# Mus musculus Irs4 (Insulin receptor substrate 4) [Q9Z0Y7]

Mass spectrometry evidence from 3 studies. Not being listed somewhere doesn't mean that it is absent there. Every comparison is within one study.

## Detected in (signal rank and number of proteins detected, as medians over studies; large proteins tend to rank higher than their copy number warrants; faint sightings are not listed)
* cardiomyocytes	no. 2000 of 5500 (1 study)

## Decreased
* GATA-2 -77 enhancer mutant vs wild type [FACS-sorted blood progenitor cells from mice]: 1.8× (n=3)
* late 1-cell embryo vs MII oocyte [mouse oocytes and preimplantation embryos]: quantified only in MII oocyte (n=3)